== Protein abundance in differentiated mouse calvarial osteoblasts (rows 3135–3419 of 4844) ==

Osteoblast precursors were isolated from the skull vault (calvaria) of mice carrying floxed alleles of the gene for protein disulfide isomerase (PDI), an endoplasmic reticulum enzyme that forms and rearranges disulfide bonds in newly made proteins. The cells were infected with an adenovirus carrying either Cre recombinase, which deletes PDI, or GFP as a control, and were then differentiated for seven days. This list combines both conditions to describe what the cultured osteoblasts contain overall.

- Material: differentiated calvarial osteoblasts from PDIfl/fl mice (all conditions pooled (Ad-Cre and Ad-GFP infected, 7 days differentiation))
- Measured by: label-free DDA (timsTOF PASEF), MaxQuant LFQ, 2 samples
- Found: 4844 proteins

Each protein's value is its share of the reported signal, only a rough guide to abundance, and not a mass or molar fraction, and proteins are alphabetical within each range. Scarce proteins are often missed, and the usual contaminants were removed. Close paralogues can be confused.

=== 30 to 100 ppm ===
- Acad11 [Q80XL6]
- Afdn [Q9QZQ1]
- Ago1/Ago4 [Q8CJG1]
- Ahr [Q8R4S6]
- Akap8 [Q9DBR0]
- Ankrd49 [Q8VE42]
- Apba3 [O88888]
- Arfip2 [Q8K221]
- Arl2bp [Q9D385]
- Armc8 [Q9DBR3]
- Ascc3 [E9PZJ8]
- Atg5 [Q99J83]
- Cap2 [Q9CYT6]
- Ccny [Q8BGU5]
- Cdc42bpa [Q3UU96]
- Chchd1 [Q9CQA6]
- Coq9 [Q8K1Z0]
- Cox20 [Q9D7J4]
- Cpe [Q00493]
- Cryl1 [Q99KP3]
- Csgalnact1 [Q8BJQ9]
- Dgat1 [Q9Z2A7]
- Dnaja4 [Q9JMC3]
- Dnajc8 [Q6NZB0]
- Dpp8 [Q80YA7]
- Dtnbp1 [Q91WZ8]
- Ebna1bp2 [Q9D903]
- Eefsec [Q9JHW4]
- Egfr [Q01279]
- Elac2 [Q80Y81]
- Elp4 [Q9ER73]
- Eml1 [Q05BC3]
- Ergic2 [Q9CR89]
- Exoc1 [Q8R3S6]
- Exoc5 [Q3TPX4]
- Extl2 [Q9ES89]
- Fam20b [Q8VCS3]
- Far1 [Q922J9]
- Fbxo22 [Q78JE5]
- Fen1 [P39749]
- Fto [Q8BGW1]
- Gapvd1 [Q6PAR5]
- Gcdh [Q60759]
- Ghdc [Q99J23]
- Glyr1 [Q922P9]
- Golga4 [Q91VW5]
- Grsf1 [Q8C5Q4]
- Hacd2 [Q9D3B1]
- Heatr3 [Q8BQM4]
- Ifi30 [Q9ESY9]
- Ints11 [Q9CWS4]
- Kiaa2013 [Q91X21]
- Lsm14a [Q8K2F8]
- Ltn1 [Q6A009]
- Man1a2 [P39098]
- Mark3 [Q03141]
- Mrpl22 [Q8BU88]
- Mrpl24 [Q9CQ06]
- Mrpl53 [Q9D1H8]
- Mrps23 [Q8VE22]
- Mrps27 [Q8BK72]
- Mtmr6 [Q8VE11]
- Mtmr9 [Q9Z2D0]
- Mtnd1 [P03888]
- Mtr [A6H5Y3]
- Mtx1 [P47802]
- Mxra7 [Q9CZH7]
- Myo10 [F8VQB6]
- Ncbp2 [Q9CQ49]
- Nck1 [Q99M51]
- Nr3c1 [P06537]
- Nup88 [Q8CEC0]
- P2rx4 [Q9JJX6]
- Paip2 [Q9D6V8]
- Pds5a [Q6A026]
- Pex5 [O09012]
- Phax [Q9JJT9]
- Pi4ka [E9Q3L2]
- Pigt [Q8BXQ2]
- Pik3c3 [Q6PF93]
- Polr2c [P97760]
- Ppcs [Q8VDG5]
- Ppip5k2 [Q6ZQB6]
- Ptcd3 [Q14C51]
- Ptpn21 [Q62136]
- Pym1 [Q8CHP5]
- Rabac1 [Q9Z0S9]
- Rabggtb [P53612]
- Rasa3 [Q60790]
- Rcbtb2 [Q99LJ7]
- Rilpl1 [Q9JJC6]
- Ripk2 [P58801]
- Rnf14 [Q9JI90]
- Rnf40 [Q3U319]
- Rtkn [Q8C6B2]
- S100a16 [Q9D708]
- Sh3bgrl2 [Q8BG73]
- Sik3 [Q6P4S6]
- Slc27a4 [Q91VE0]
- Slc4a10 [Q5DTL9]
- Slmap [Q3URD3]
- Smap2 [Q7TN29]
- Smarcb1 [Q9Z0H3]
- Snw1 [Q9CSN1]
- Spats2l [Q91WJ7]
- Spns1 [Q8R0G7]
- Src [P05480]
- Srgap2 [Q91Z67]
- Srpk2 [O54781]
- Stx4 [P70452]
- Svep1 [A2AVA0]
- Sympk [Q80X82]
- Tatdn1 [Q6P8M1]
- Tmem106b [Q80X71]
- Tmem11 [Q8BK08]
- Tnfrsf11b [O08712]
- Tor1aip2 [Q8BYU6]
- Trappc2 [Q9CQP2]
- Ube2f [Q9CY34]
- Ube2g1 [P62254]
- Ube2j1 [Q9JJZ4]
- Unc5b [Q8K1S3]
- Usp39 [Q3TIX9]
- Vps18 [Q8R307]
- Vps4a [Q8VEJ9]
- Vps51 [Q3UVL4]
- Wdr43 [Q6ZQL4]
- Zc3h18 [Q0P678]
- Zdhhc13 [Q9CWU2]

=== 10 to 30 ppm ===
- Acbd5 [Q5XG73]
- Acsl3 [Q9CZW4]
- Adam10 [O35598]
- Afg3l2 [Q8JZQ2]
- Agap1 [Q8BXK8]
- Anapc5 [Q8BTZ4]
- Arhgef10 [Q8C033]
- Armc1 [Q9D7A8]
- As3mt [Q91WU5]
- Atg7 [Q9D906]
- Bcl2l13 [P59017]
- Bnip2 [O54940]
- Borcs5 [Q9D920]
- Cd109 [Q8R422]
- Cmas [Q99KK2]
- Commd2 [Q8BXC6]
- Cpsf3 [Q9QXK7]
- Cpsf7 [Q8BTV2]
- Cryab [P23927]
- Cryzl2 [Q3UNZ8]
- Ctbs [Q8R242]
- Ctc1 [Q5SUQ9]
- Ctdp1 [Q7TSG2]
- Dnajc1 [Q61712]
- Dnajc9 [Q91WN1]
- Dpf2 [Q61103]
- Dtd1 [Q9DD18]
- Echdc1 [Q9D9V3]
- Eef1akmt2 [Q9D853]
- Efemp2 [Q9WVJ9]
- Eml2 [Q7TNG5]
- Eogt [Q8BYW9]
- Ephx2 [P34914]
- Exoc8 [Q6PGF7]
- Fbxo4 [Q8CHQ0]
- Fcgrt [Q61559]
- Fdxr [Q61578]
- Flrt2 [Q8BLU0]
- Fnbp1 [Q80TY0]
- Git2 [Q9JLQ2]
- Gpnmb [Q99P91]
- Gtpbp4 [Q99ME9]
- Hdac8 [Q8VH37]
- Hexim1 [Q8R409]
- Hsdl2 [Q2TPA8]
- Hspb6 [Q5EBG6]
- Ift27 [Q9D0P8]
- Il6st [Q00560]
- Ilkap [Q8R0F6]
- Inpp5a [Q7TNC9]
- Isoc1 [Q91V64]
- Jam3 [Q9D8B7]
- Jup [Q02257]
- Las1l [A2BE28]
- Ldb1 [P70662]
- Loxl3 [Q9Z175]
- Lum [P51885]
- Lyar [Q08288]
- Lyplal1 [Q3UFF7]
- Mcee [Q9D1I5]
- Mcm4 [P49717]
- Mfap1b/Mfap1a [C0HKD9]
- Mid1 [O70583]
- Mrpl32 [Q9DCI9]
- Mrpl47 [Q8K2Y7]
- Mrpl49 [Q9CQ40]
- Mta1 [Q8K4B0]
- Mturn [Q8CGA4]
- Mvb12a [Q78HU3]
- Nat2 [P50295]
- Ndc1 [Q8VCB1]
- Nherf2 [Q9JHL1]
- Nmral1 [Q8K2T1]
- Nol9 [Q3TZX8]
- Nop10 [Q9CQS2]
- Nt5e [Q61503]
- Ntpcr [Q9CQA9]
- Nubp2 [Q9R061]
- Nudt16 [Q6P3D0]
- Oplah [Q8K010]
- Osbpl8 [B9EJ86]
- Oxr1 [Q4KMM3]
- Pafah2 [Q8VDG7]
- Parg [O88622]
- Pcm1 [Q9R0L6]
- Pik3c2a [Q61194]
- Plcg1 [Q62077]
- Plekhf1 [Q3TB82]
- Plxna1 [P70206]
- Polr2d [Q9D7M8]
- Polr2i [P60898]
- Polr2j [O08740]
- Ppfia2 [Q8BSS9]
- Prkcd [P28867]
- Ptges [Q9JM51]
- Pxdn [Q3UQ28]
- Qrich1 [Q3UA37]
- Rab30 [Q923S9]
- Rab33b [O35963]
- Rabgap1l [A6H6A9]
- Rac3 [P60764]
- Rad23a [P54726]
- Ranbp10 [Q6VN19]
- Ranbp9 [P69566]
- Rbm17 [Q8JZX4]
- Rbm22 [Q8BHS3]
- Rhoj [Q9ER71]
- Rint1 [Q8BZ36]
- Rmc1 [Q8VC42]
- Rnf181 [Q9CY62]
- Rufy1 [Q8BIJ7]
- Rwdd4 [Q9CPR1]
- Scfd2 [Q8BTY8]
- Scrib [Q80U72]
- Sec61a2 [Q9JLR1]
- Sema3c [Q62181]
- Septin10 [Q8C650]
- Serhl [Q9EPB5]
- Sgce [O70258]
- Slc12a9 [Q99MR3]
- Slc1a5 [P51912]
- Slc44a1 [Q6X893]
- Slc4a7 [Q8BTY2]
- Spag7 [Q7TNE3]
- Sqle [P52019]
- Stat2 [Q9WVL2]
- Stk38 [Q91VJ4]
- Stk39 [Q9Z1W9]
- Strn4 [P58404]
- Supv3l1 [Q80YD1]
- Tacc1 [Q6Y685]
- Taok3 [Q8BYC6]
- Tap1 [P21958]
- Tbc1d2b [Q3U0J8]
- Tex10 [Q3URQ0]
- Thoc7 [Q7TMY4]
- Timm9 [Q9WV98]
- Tp53rkb [Q99PW4]
- Tpk1 [Q9R0M5]
- Tsr2 [Q8C8T8]
- Ttc9c [Q810A3]
- Tti1 [Q91V83]
- Tubgcp2 [Q921G8]
- Uaca [Q8CGB3]
- Ubp1 [Q811S7]
- Ubr2 [Q6WKZ8]
- Ubtd2 [Q6PGH0]
- Unc119b [Q8C4B4]
- Usp24 [B1AY13]
- Utp15 [Q8C7V3]
- Vill [Q91YD6]
- Vps37b [Q8R0J7]
- Vps50 [Q8CI71]
- Wdr44 [Q6NVE8]
- Wdr5 [P61965]
- Xrn1 [P97789]